**Cxcl1 – Growth-regulated alpha protein, Mus musculus**

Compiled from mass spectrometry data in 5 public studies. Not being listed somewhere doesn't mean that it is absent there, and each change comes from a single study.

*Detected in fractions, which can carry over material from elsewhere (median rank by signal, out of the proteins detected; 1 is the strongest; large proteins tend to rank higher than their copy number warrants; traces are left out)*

• keratinocytes, culture medium	rank 16 of 330 (1 study)
• gonadal white adipocytes, culture medium	rank 150 of 6900 (1 study)
• prostate organoids, culture medium	rank 66 of 310 (1 study)

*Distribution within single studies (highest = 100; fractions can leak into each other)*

• fractions of 4T1 cells: 2800 g pellet 100, motile vesicles 42, large extracellular vesicles 28, small extracellular vesicles 17, down to blebbisomes 11

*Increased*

• LPS (3 h) vs saline — top7-abundant-protein-depleted plasma of C57BL/6J mice — 16-fold (n=3)
• LPS (4 h) vs saline — top7-abundant-protein-depleted plasma of C57BL/6J mice — 13-fold (n=3)

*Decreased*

• medium from Atg7 knockout adipocytes vs medium from wild type adipocytes, both on high-fat diet — medium conditioned for 24 h by gonadal white adipose tissue adipocytes from high-fat-diet-fed mice — 22-fold (n=4)

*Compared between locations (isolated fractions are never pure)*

• MoVes vs small EVs — extracellular vesicles from mouse 4T1 breast cancer cells — 2.4-fold higher (n=3)